Title: Mesocricetus auratus Protein transport protein Sec61 subunit beta (Sec61b)

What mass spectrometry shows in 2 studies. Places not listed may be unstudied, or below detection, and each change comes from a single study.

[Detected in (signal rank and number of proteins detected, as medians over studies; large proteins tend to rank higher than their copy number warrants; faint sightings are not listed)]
BHK-21 cells — rank 2800 of 7000 (1 study)
inferior colliculus — rank 3200 of 5000 (1 study)

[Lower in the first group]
hamster BHK-21 fibroblast cells | 4 °C cold exposure vs 37 °C | 1.4x (n=4)